# A0A8W4FQ38 – Ig-like domain-containing protein in Sus scrofa

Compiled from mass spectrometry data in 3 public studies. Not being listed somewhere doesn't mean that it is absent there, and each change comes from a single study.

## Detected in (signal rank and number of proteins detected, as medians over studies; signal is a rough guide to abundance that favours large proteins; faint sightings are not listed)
• blood serum | no. 120 of 320 (1 study)
• lung | no. 1900 of 6100 (1 study)

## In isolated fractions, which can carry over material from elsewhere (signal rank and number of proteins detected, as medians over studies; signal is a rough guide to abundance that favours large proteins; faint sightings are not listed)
• blood plasma, depleted of abundant proteins | no. 280 of 1100 (1 study)